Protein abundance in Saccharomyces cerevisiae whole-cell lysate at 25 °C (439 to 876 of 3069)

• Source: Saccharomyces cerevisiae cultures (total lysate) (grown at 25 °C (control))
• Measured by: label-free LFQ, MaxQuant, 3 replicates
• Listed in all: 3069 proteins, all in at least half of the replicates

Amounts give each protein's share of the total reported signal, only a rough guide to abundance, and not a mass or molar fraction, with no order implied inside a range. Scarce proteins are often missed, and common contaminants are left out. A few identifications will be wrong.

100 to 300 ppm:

| Symbol | Protein |
| --- | --- |
| AAH1 | Adenine deaminase |
| AAP1 | Alanine/arginine aminopeptidase |
| ACL4 | Assembly chaperone of RPL4 |
| ACO2 | Homocitrate dehydratase, mitochondrial |
| AFG2 | ATPase family gene 2 protein |
| AIM17 | Probable oxidoreductase AIM17 |
| AIM45 | Probable electron transfer flavoprotein subunit alpha, mitochondrial |
| AIM9 | Altered inheritance of mitochondria protein 9, mitochondrial |
| AIP1 | Actin-interacting protein 1 |
| ALD5 | Aldehyde dehydrogenase 5, mitochondrial |
| ALO1 | D-arabinono-1,4-lactone oxidase |
| ALT1 | Alanine aminotransferase, mitochondrial |
| APT1 | Adenine phosphoribosyltransferase 1 |
| ARC15 | Actin-related protein 2/3 complex subunit 5 |
| ARC35 | Actin-related protein 2/3 complex subunit 2 |
| ARC40 | Actin-related protein 2/3 complex subunit 1 |
| ARF1 | ADP-ribosylation factor 1 |
| ARG4 | Argininosuccinate lyase |
| ARI1 | NADPH-dependent aldehyde reductase ARI1 |
| ARO10 | Transaminated amino acid decarboxylase |
| ARP2 | Actin-related protein 2 |
| ARP3 | Actin-related protein 3 |
| ATP16 | ATP synthase subunit delta, mitochondrial |
| ATP4 | ATP synthase subunit 4, mitochondrial |
| AYR1 | NADPH-dependent 1-acyldihydroxyacetone phosphate reductase |
| BAR1 | Barrierpepsin |
| BAT2 | Branched-chain-amino-acid aminotransferase, cytosolic |
| BBC1 | Myosin tail region-interacting protein MTI1 |
| BCP1 | Protein BCP1 |
| BCY1 | cAMP-dependent protein kinase regulatory subunit |
| BFR2 | Protein BFR2 |
| BGL2 | Glucan 1,3-beta-glucosidase |
| BMS1 | Ribosome biogenesis protein BMS1 |
| BRX1 | Ribosome biogenesis protein BRX1 |
| CAJ1 | Protein CAJ1 |
| CAM1 | Elongation factor 1-gamma 1 |
| CAR1 | Arginase |
| CCP1 | Cytochrome c peroxidase, mitochondrial |
| CDC10 | Cell division control protein 10 |
| CDC12 | Cell division control protein 12 |
| CDC21 | Thymidylate synthase |
| CDC37 | Hsp90 co-chaperone Cdc37 |
| CIC1 | Proteasome-interacting protein CIC1 |
| CKA2 | Casein kinase II subunit alpha' |
| CLC1 | Clathrin light chain |
| CMR1 | DNA damage-binding protein CMR1 |
| COQ5 | 2-methoxy-6-polyprenyl-1,4-benzoquinol methylase, mitochondrial |
| COX2 | Cytochrome c oxidase subunit 2 |
| COX4 | Cytochrome c oxidase subunit 4, mitochondrial |
| CPR3 | Peptidyl-prolyl cis-trans isomerase C, mitochondrial |
| CPR5 | Peptidyl-prolyl cis-trans isomerase D |
| CPS1 | Carboxypeptidase S |
| CRN1 | Coronin-like protein |
| CRP1 | Cruciform DNA-recognizing protein 1 |
| CSE1 | Importin alpha re-exporter |
| CUB1 | Cu(2+) suppressing and bleomycin sensitive protein 1 |
| CWH41 | Mannosyl-oligosaccharide glucosidase |
| DBP3 | ATP-dependent RNA helicase DBP3 |
| DBP9 | ATP-dependent RNA helicase DBP9 |
| DCS1 | m7GpppX diphosphatase |
| DHH1 | ATP-dependent RNA helicase DHH1 |
| DIS3 | Exosome complex exonuclease DIS3 |
| DNM1 | Dynamin-related protein DNM1 |
| DPH5 | Diphthine methyl ester synthase |
| DPL1 | Sphingosine-1-phosphate lyase |
| DRE2 | Fe-S cluster assembly protein DRE2 |
| DUR1,2 | Urea amidolyase |
| ECM14 | Inactive metallocarboxypeptidase ECM14 |
| ECM16 | Probable ATP-dependent RNA helicase DHR1 |
| EFM1 | Protein-lysine N-methyltransferase EFM1 |
| EFM5 | Protein-lysine N-methyltransferase EFM5 |
| EGD2 | Nascent polypeptide-associated complex subunit alpha |
| EHT1 | Medium-chain fatty acid ethyl ester synthase/esterase 2 |
| EIS1 | Eisosome protein 1 |
| EMC1 | ER membrane protein complex subunit 1 |
| EMG1 | Ribosomal RNA small subunit methyltransferase NEP1 |
| EMI2 | Putative glucokinase-2 |
| ERG1 | Squalene epoxidase ERG1 |
| ERG2 | C-8 sterol isomerase ERG2 |
| ERG20 | Farnesyl pyrophosphate synthase |
| ERG26 | Sterol-4-alpha-carboxylate 3-dehydrogenase ERG26, decarboxylating |
| ERG27 | 3-keto-steroid reductase ERG27 |
| ERG5 | C-22 sterol desaturase ERG5 |
| ESF1 | Pre-rRNA-processing protein ESF1 |
| EXG1 | Glucan 1,3-beta-glucosidase I/II |
| FES1 | Hsp70 nucleotide exchange factor FES1 |
| FET3 | Iron transport multicopper oxidase FET3 |
| FIG4 | Polyphosphoinositide phosphatase |
| FKS1 | 1,3-beta-glucan synthase component FKS1 |
| FPR3 | Peptidyl-prolyl cis-trans isomerase |
| FPR4 | FK506-binding protein 4 |
| FSF1 | Sideroflexin FSF1 |
| FUM1 | Fumarate hydratase, mitochondrial |
| GAD1 | Glutamate decarboxylase |
| GCD6 | Translation initiation factor eIF2B subunit epsilon |
| GCD7 | Translation initiation factor eIF2B subunit beta |
| GDA1 | Guanosine-diphosphatase |
| GEA2 | ARF guanine-nucleotide exchange factor 2 |
| GPI17 | GPI transamidase component GPI17 |
| GPX2 | Glutathione peroxidase-like peroxiredoxin 2 |
| GRE3 | NADPH-dependent aldose reductase GRE3 |
| GRX2 | Glutaredoxin-2 |
| GSP2 | GTP-binding nuclear protein GSP2/CNR2 |
| GSY2 | Glycogen [starch] synthase isoform 2 |
| GVP36 | Protein GVP36 |
| HAM1 | Inosine triphosphate pyrophosphatase |
| HCA4 | ATP-dependent RNA helicase HCA4 |
| HEK2 | Heterogeneous nuclear rnp K-like protein 2 |
| HEM1 | 5-aminolevulinate synthase, mitochondrial |
| HEM13 | Oxygen-dependent coproporphyrinogen-III oxidase |
| HEM15 | Ferrochelatase, mitochondrial |
| HGH1 | Protein HGH1 |
| HMF1 | Protein HMF1 |
| HMT1 | Protein arginine N-methyltransferase 1 |
| HNT1 | Adenosine 5'-monophosphoramidase HNT1 |
| HOG1 | Mitogen-activated protein kinase HOG1 |
| HRI1 | Protein HRI1 |
| HRP1 | Nuclear polyadenylated RNA-binding protein 4 |
| HSP10 | 10 kDa heat shock protein, mitochondrial |
| HSP31 | Glutathione-independent glyoxalase HSP31 |
| HSP42 | Heat shock protein 42 |
| HSP78 | Heat shock protein 78, mitochondrial |
| IFA38 | Very-long-chain 3-oxoacyl-CoA reductase |
| IKI3 | Elongator complex protein 1 |
| IMD2 | Inosine-5'-monophosphate dehydrogenase 2 |
| IPI3 | Pre-rRNA-processing protein IPI3 |
| IRC20 | Uncharacterized ATP-dependent helicase IRC20 |
| ISW1 | ISWI chromatin-remodeling complex ATPase ISW1 |
| KEL3 | Kelch repeat-containing protein 3 |
| KGD2 | Dihydrolipoyllysine-residue succinyltransferase component of 2-oxoglutarate dehydrogenase complex, mitochondrial |
| KRE33 | RNA cytidine acetyltransferase |
| KRI1 | Protein KRI1 |
| KTR3 | Probable mannosyltransferase KTR3 |
| KTR4 | Probable mannosyltransferase KTR4 |
| LAP2 | Leucine aminopeptidase 2 |
| LAP3 | Cysteine proteinase 1, mitochondrial |
| LCB1 | Serine palmitoyltransferase 1 |
| LEU4 | 2-isopropylmalate synthase |
| LHP1 | La protein homolog |
| LSC1 | Succinate--CoA ligase [ADP-forming] subunit alpha, mitochondrial |
| LSC2 | Succinate--CoA ligase [ADP-forming] subunit beta, mitochondrial |
| LTE1 | Guanine nucleotide exchange factor LTE1 |
| LTV1 | Protein LTV1 |
| LYS12 | Homoisocitrate dehydrogenase, mitochondrial |
| LYS2 | L-2-aminoadipate reductase |
| LYS20 | Homocitrate synthase, cytosolic isozyme |
| LYS4 | Homoaconitase, mitochondrial |
| LYS9 | Saccharopine dehydrogenase [NADP(+), L-glutamate-forming] |
| MAK21 | Ribosome biogenesis protein MAK21 |
| MAK5 | ATP-dependent RNA helicase MAK5 |
| MAM33 | Mitochondrial acidic protein MAM33 |
| MCA1 | Metacaspase-1 |
| MCK1 | Protein kinase MCK1 |
| MCM3 | DNA replication licensing factor MCM3 |
| MCR1 | NADH-cytochrome b5 reductase 2 |
| MDH3 | Malate dehydrogenase, peroxisomal |
| MDJ1 | DnaJ homolog 1, mitochondrial |
| MDM20 | N-terminal acetyltransferase B complex subunit MDM20 |
| MDY2 | Ubiquitin-like protein MDY2 |
| MEX67 | mRNA export factor MEX67 |
| MGE1 | GrpE protein homolog, mitochondrial |
| MGM101 | Mitochondrial genome maintenance protein MGM101 |
| MIC60 | MICOS complex subunit MIC60 |
| MKT1 | Post-transcriptional regulator MKT1 |
| MLC1 | Myosin light chain 1 |
| MLS1 | Malate synthase 1 |
| MNN1 | Alpha-1,3-mannosyltransferase MNN1 |
| MNN5 | Alpha-1,2-mannosyltransferase MNN5 |
| MNP1 | Large ribosomal subunit protein bL12m |
| MPP10 | U3 small nucleolar RNA-associated protein MPP10 |
| MRH1 | Protein MRH1 |
| MRI1 | Methylthioribose-1-phosphate isomerase |
| MRP8 | Uncharacterized protein MRP8 |
| MRT4 | Ribosome assembly factor MRT4 |
| MSC1 | Meiotic sister chromatid recombination protein 1 |
| MSC6 | Meiotic sister-chromatid recombination protein 6, mitochondrial |
| MSC7 | Putative aldehyde dehydrogenase-like protein YHR039C |
| MSK1 | Lysine--tRNA ligase, mitochondrial |
| MSS116 | ATP-dependent RNA helicase MSS116, mitochondrial |
| MTC1 | Maintenance of telomere capping protein 1 |
| MTD1 | Methylenetetrahydrofolate dehydrogenase [NAD(+)] |
| MTR4 | ATP-dependent RNA helicase DOB1 |
| MYO2 | Myosin-2 |
| NAN1 | NET1-associated nuclear protein 1 |
| NAT1 | N-terminal acetyltransferase A complex subunit NAT1 |
| NDI1 | Rotenone-insensitive NADH-ubiquinone oxidoreductase, mitochondrial |
| NFS1 | Cysteine desulfurase, mitochondrial |
| NHP6A | Non-histone chromosomal protein 6A |
| NIT3 | Omega-amidase NIT3 |
| NMD3 | 60S ribosomal export protein NMD3 |
| NOC2 | Nucleolar complex protein 2 |
| NOC3 | Nucleolar complex-associated protein 3 |
| NOG2 | Nucleolar GTP-binding protein 2 |
| NOP4 | Nucleolar protein 4 |
| NOP7 | Pescadillo homolog |
| NPL6 | Chromatin structure-remodeling complex subunit RSC7 |
| NPT1 | Nicotinate phosphoribosyltransferase |
| NSP1 | Nucleoporin NSP1 |
| NUM1 | Nuclear migration protein NUM1 |
| NUP145 | Nucleoporin NUP145 |
| NUP159 | Nucleoporin NUP159 |
| NUP2 | Nucleoporin NUP2 |
| OSM1 | Fumarate reductase 2 |
| OST1 | Dolichyl-diphosphooligosaccharide--protein glycosyltransferase subunit 1 |
| PAN1 | Actin cytoskeleton-regulatory complex protein PAN1 |
| PAN5 | 2-dehydropantoate 2-reductase |
| PCK1 | Phosphoenolpyruvate carboxykinase (ATP) |
| PCM1 | Phosphoacetylglucosamine mutase |
| PCS60 | Oxalate--CoA ligase |
| PDR16 | Phosphatidylinositol transfer protein PDR16 |
| PDX1 | Pyruvate dehydrogenase complex protein X component, mitochondrial |
| PDX3 | Pyridoxamine 5'-phosphate oxidase |
| PGA3 | Plasma membrane-associated coenzyme Q6 reductase PGA3 |
| PHB1 | Prohibitin-1 |
| PHB2 | Prohibitin-2 |
| PHO13 | 4-nitrophenylphosphatase |
| PHO3 | Constitutive acid phosphatase |
| PIM1 | Lon protease homolog, mitochondrial |
| PNP1 | Purine nucleoside phosphorylase |
| POB3 | FACT complex subunit POB3 |
| POL3 | DNA polymerase delta catalytic subunit |
| POL30 | Proliferating cell nuclear antigen |
| POL5 | rDNA transcriptional regulator POL5 |
| PPH22 | Serine/threonine-protein phosphatase PP2A-2 catalytic subunit |
| PRC1 | Carboxypeptidase Y |
| PRE10 | Probable proteasome subunit alpha type-7 |
| PRE4 | Proteasome subunit beta type-7 |
| PRE5 | Proteasome subunit alpha type-6 |
| PRE6 | Proteasome subunit alpha type-4 |
| PRE7 | Proteasome subunit beta type-6 |
| PRE8 | Proteasome subunit alpha type-2 |
| PRO1 | Glutamate 5-kinase |
| PRS1 | Ribose-phosphate pyrophosphokinase 1 |
| PRS3 | Ribose-phosphate pyrophosphokinase 3 |
| PRS5 | Ribose-phosphate pyrophosphokinase 5 |
| PSE1 | Importin subunit beta-3 |
| PUB1 | Nuclear and cytoplasmic polyadenylated RNA-binding protein PUB1 |
| PUF4 | Pumilio homology domain family member 4 |
| PUF6 | Pumilio homology domain family member 6 |
| PUP3 | Proteasome subunit beta type-3 |
| PUS1 | tRNA pseudouridine synthase 1 |
| PUS7 | Multisubstrate pseudouridine synthase 7 |
| PUT2 | Delta-1-pyrroline-5-carboxylate dehydrogenase, mitochondrial |
| QNS1 | Glutamine-dependent NAD(+) synthetase |
| RAD23 | UV excision repair protein RAD23 |
| RBG2 | Ribosome-interacting GTPase 2 |
| RCK2 | Serine/threonine-protein kinase RCK2 |
| RDI1 | Rho GDP-dissociation inhibitor |
| RDL1 | Thiosulfate:glutathione sulfurtransferase |
| REE1 | Regulation of enolase protein 1 |
| REP2 | Partitioning protein REP2 |
| RET2 | Coatomer subunit delta |
| RFA1 | Replication factor A protein 1 |
| RFA2 | Replication factor A protein 2 |
| RHO1 | GTP-binding protein RHO1 |
| RIB3 | 3,4-dihydroxy-2-butanone 4-phosphate synthase |
| RIB4 | 6,7-dimethyl-8-ribityllumazine synthase |
| RIX1 | Pre-rRNA-processing protein RIX1 |
| RIX7 | Ribosome biogenesis ATPase RIX7 |
| RKI1 | Ribose-5-phosphate isomerase |
| RNR3 | Ribonucleoside-diphosphate reductase large chain 2 |
| ROK1 | ATP-dependent RNA helicase ROK1 |
| RPA49 | DNA-directed RNA polymerase I subunit RPA49 |
| RPB8 | DNA-directed RNA polymerases I, II, and III subunit RPABC3 |
| RPC10 | DNA-directed RNA polymerases I, II, and III subunit RPABC4 |
| RPC40 | DNA-directed RNA polymerases I and III subunit RPAC1 |
| RPE1 | Ribulose-phosphate 3-epimerase |
| RPF2 | Ribosome biogenesis protein RPF2 |
| RPL15A | Large ribosomal subunit protein eL15A |
| RPL18B/RPL18A | Large ribosomal subunit protein eL18B |
| RPL19B/RPL19A | Large ribosomal subunit protein eL19 |
| RPL20B/RPL20A | Large ribosomal subunit protein eL20B |
| RPL28 | Large ribosomal subunit protein uL15 |
| RPL43B/RPL43A | Large ribosomal subunit protein eL43B |
| RPN12 | 26S proteasome regulatory subunit RPN12 |
| RPN2 | 26S proteasome regulatory subunit RPN2 |
| RPS1A | Small ribosomal subunit protein eS1A |
| RPS24B/RPS24A | Small ribosomal subunit protein eS24B |
| RPS6B/RPS6A | Small ribosomal subunit protein eS6B |
| RPT1 | 26S proteasome regulatory subunit 7 homolog |
| RPT2 | 26S proteasome regulatory subunit 4 homolog |
| RPT3 | 26S proteasome regulatory subunit 6B homolog |
| RPT4 | 26S proteasome subunit RPT4 |
| RPT5 | 26S proteasome regulatory subunit 6A |
| RRB1 | Ribosome assembly protein RRB1 |
| RRP1 | Ribosomal RNA-processing protein 1 |
| RRP12 | Ribosomal RNA-processing protein 12 |
| RRP3 | ATP-dependent rRNA helicase RRP3 |
| RRP6 | Exosome complex exonuclease RRP6 |
| RRS1 | Regulator of ribosome biosynthesis |
| RSP5 | E3 ubiquitin-protein ligase RSP5 |
| RVB2 | RuvB-like protein 2 |
| RVS161 | Reduced viability upon starvation protein 161 |
| RVS167 | Reduced viability upon starvation protein 167 |
| SAM2 | S-adenosylmethionine synthase 2 |
| SCW4 | Probable family 17 glucosidase SCW4 |
| SDA1 | Protein SDA1 |
| SDS22 | Protein phosphatase 1 regulatory subunit SDS22 |
| SDS24 | Protein SDS24 |
| SEC16 | COPII coat assembly protein SEC16 |
| SEC17 | Alpha-soluble NSF attachment protein |
| SEC18 | Vesicular-fusion protein SEC18 |
| SEC24 | Protein transport protein SEC24 |
| SEC28 | Coatomer subunit epsilon |
| SEC61 | Protein transport protein SEC61 |
| SEC8 | Exocyst complex component SEC8 |
| SER33 | D-3-phosphoglycerate dehydrogenase 2 |
| SFB3 | SED5-binding protein 3 |
| SFH1 | Chromatin structure-remodeling complex subunit SFH1 |
| SFH5 | Phosphatidylinositol transfer protein SFH5 |
| SFM1 | Protein arginine N-methyltransferase SFM1 |
| SHB17 | Sedoheptulose 1,7-bisphosphatase |
| SLA1 | Actin cytoskeleton-regulatory complex protein SLA1 |
| SLA2 | Protein SLA2 |
| SLY1 | Protein SLY1 |
| SMT3 | Ubiquitin-like protein SMT3 |
| SNL1 | HSP70 co-chaperone SNL1 |
| SOD1 | Superoxide dismutase [Cu-Zn] |
| SOL3 | 6-phosphogluconolactonase 3 |
| SPB1 | 27S pre-rRNA (guanosine(2922)-2'-O)-methyltransferase |
| SPN1 | Transcription factor SPN1 |
| SPT5 | Transcription elongation factor SPT5 |
| SPT6 | Transcription elongation factor SPT6 |
| SRB5 | Mediator of RNA polymerase II transcription subunit 18 |
| SRP101 | Signal recognition particle receptor subunit alpha homolog |
| SRP21 | Signal recognition particle subunit SRP21 |
| SRP54 | Signal recognition particle subunit SRP54 |
| SRP68 | Signal recognition particle subunit SRP68 |
| SSE2 | Heat shock protein homolog SSE2 |
| STE23 | A-factor-processing enzyme |
| STO1 | Nuclear cap-binding protein complex subunit 1 |
| SXM1 | Importin beta SMX1 |
| SYO1 | Synchronized import protein 1 |
| SYP1 | Suppressor of yeast profilin deletion |
| TAF6 | SAGA complex/transcription factor TFIID complex subunit TAF6 |
| TCB1 | Tricalbin-1 |
| TCD2 | tRNA threonylcarbamoyladenosine dehydratase 2 |
| THR1 | Homoserine kinase |
| TIF4631 | Eukaryotic initiation factor 4F subunit p150 |
| TIM23 | Mitochondrial import inner membrane translocase subunit TIM23 |
| TIM44 | Mitochondrial import inner membrane translocase subunit TIM44 |
| TIM50 | Mitochondrial import inner membrane translocase subunit TIM50 |
| TMA108 | Protein TMA108 |
| TOM1 | E3 ubiquitin-protein ligase TOM1 |
| TOM20 | Mitochondrial import receptor subunit TOM20 |
| TOR2 | Serine/threonine-protein kinase TOR2 |
| TPD3 | Protein phosphatase PP2A regulatory subunit A |
| TPM1 | Tropomyosin-1 |
| TPS2 | Trehalose-phosphatase |
| TPS3 | Trehalose synthase complex regulatory subunit TPS3 |
| TRM1 | tRNA (guanine(26)-N(2))-dimethyltransferase, mitochondrial |
| TRM82 | tRNA (guanine-N(7)-)-methyltransferase non-catalytic subunit TRM82 |
| TRP2 | Anthranilate synthase component 1 |
| TRP3 | Multifunctional tryptophan biosynthesis protein |
| TRX2 | Thioredoxin-2 |
| TSL1 | Trehalose synthase complex regulatory subunit TSL1 |
| TSR1 | Ribosome biogenesis protein TSR1 |
| TUB3 | Tubulin alpha-3 chain |
| TUF1 | Elongation factor Tu, mitochondrial |
| TUM1 | Thiosulfate sulfurtransferase TUM1 |
| TWF1 | Twinfilin-1 |
| UBC4 | Ubiquitin-conjugating enzyme E2 4 |
| UBP1 | Ubiquitin carboxyl-terminal hydrolase 1 |
| UBP6 | Ubiquitin carboxyl-terminal hydrolase 6 |
| UFD4 | Ubiquitin fusion degradation protein 4 |
| URA4 | Dihydroorotase |
| URA6 | Uridylate kinase |
| URB1 | Nucleolar pre-ribosomal-associated protein 1 |
| UTP10 | U3 small nucleolar RNA-associated protein 10 |
| UTP13 | U3 small nucleolar RNA-associated protein 13 |
| UTP15 | U3 small nucleolar RNA-associated protein 15 |
| UTP20 | U3 small nucleolar RNA-associated protein 20 |
| UTP22 | U3 small nucleolar RNA-associated protein 22 |
| UTP8 | U3 small nucleolar RNA-associated protein 8 |
| VMA3 | V-type proton ATPase subunit c |
| VMA8 | V-type proton ATPase subunit D |
| VPS13 | Intermembrane lipid transfer protein VPS13 |
| VTC2 | Vacuolar transporter chaperone complex subunit 2 |
| WTM1 | Transcriptional modulator WTM1 |
| YBL036C | Pyridoxal phosphate homeostasis protein |
| YER156C | MYG1 protein YER156C |
| YFR006W | Uncharacterized peptidase YFR006W |
| YGR130C | Uncharacterized protein YGR130C |
| YHM2 | Citrate/oxoglutarate carrier protein |
| YJL055W | LOG family protein YJL055W |
| YJL068C | S-formylglutathione hydrolase |
| YKT6 | Synaptobrevin homolog YKT6 |
| YLR179C | Uncharacterized protein YLR179C |
| YLR413W | Cell membrane protein YLR413W |
| YME1 | Mitochondrial inner membrane i-AAA protease supercomplex subunit YME1 |
| YMR027W | Damage-control phosphatase YMR027W |
| YMR295C | Uncharacterized protein YMR295C |
| YMR315W | Uncharacterized protein YMR315W |
| YNK1 | Nucleoside diphosphate kinase |
| YNR021W | UPF0674 endoplasmic reticulum membrane protein YNR021W |
| YOL057W | Probable dipeptidyl peptidase 3 |
| YOL075C | Uncharacterized ABC transporter ATP-binding protein/permease YOL075C |
| YOL098C | Uncharacterized protein YOL098C |
| YPK1 | Serine/threonine-protein kinase YPK1 |
| YPL225W | Protein PBDC1 homolog |
| YPT1 | GTP-binding protein YPT1 |
| YPT7 | Ypt/Rab-type GTPase YPT7 |
| YRA1 | RNA annealing protein YRA1 |

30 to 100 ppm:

| Symbol | Description |
| --- | --- |
| APD1 | Actin patches distal protein 1 |
| ARO9 | Aromatic amino acid aminotransferase 2 |
| CDC33 | Eukaryotic translation initiation factor 4E |
| CIR2 | Probable electron transfer flavoprotein-ubiquinone oxidoreductase, mitochondrial |
| CUE5 | Ubiquitin-binding protein CUE5 |
| ECM29 | Proteasome component ECM29 |
| END3 | Actin cytoskeleton-regulatory complex protein END3 |
| GPP2 | Glycerol-1-phosphate phosphohydrolase 2 |
| GRE2 | NADPH-dependent methylglyoxal reductase GRE2 |
| GSH1 | Glutamate--cysteine ligase |
| HHO1 | Histone H1 |
| INP51 | Phosphatidylinositol 4,5-bisphosphate 5-phosphatase INP51 |
| LHS1 | Heat shock protein 70 homolog LHS1 |
| MET22 | 3'(2'),5'-bisphosphate nucleotidase |
| MRD1 | Multiple RNA-binding domain-containing protein 1 |
| NAB3 | Nuclear polyadenylated RNA-binding protein 3 |
| NMT1 | Glycylpeptide N-tetradecanoyltransferase |
| PET10 | Protein PET10 |
| PHO86 | Inorganic phosphate transporter PHO86 |
| PPX1 | Polyphosphatase |
| PPZ1 | Serine/threonine-protein phosphatase PP-Z1 |
| RGI1 | Respiratory growth induced protein 1 |
| RPL16A | Large ribosomal subunit protein uL13A |
| RPL9B | Large ribosomal subunit protein uL6B |
| RPN9 | 26S proteasome regulatory subunit RPN9 |
| SEC65 | Signal recognition particle subunit SEC65 |
| SLC1 | 1-acyl-sn-glycerol-3-phosphate acyltransferase |
| SNF4 | 5'-AMP-activated protein kinase subunit gamma |
| SRP14 | Signal recognition particle subunit SRP14 |
| TFS1 | Carboxypeptidase Y inhibitor |
| TMA46 | Translation machinery-associated protein 46 |
| TOH1 | Probable circularly permuted 1,3-beta-glucanase YJL171C |
| TSR4 | 20S rRNA accumulation protein 4 |
| YMR178W | Uncharacterized protein YMR178W |
| YTA12 | Mitochondrial inner membrane m-AAA protease component YTA12 |